**MYO6, Myosin VI, Chlorocebus sabaeus [A0A0D9RXZ5]**

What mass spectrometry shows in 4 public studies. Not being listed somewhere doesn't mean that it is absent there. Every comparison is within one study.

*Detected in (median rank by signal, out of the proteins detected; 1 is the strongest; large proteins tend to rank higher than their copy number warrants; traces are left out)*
- Vero E6 cells (Chlorocebus sabaeus with Severe acute respiratory syndrome coronavirus 2) | #680 of 4400 (3 studies, 420 to 2100)
- Vero E6 cells | #1200 of 5100 (2 studies, 290 to 2100)
- COS-7 cells | #2900 of 7900 (1 study)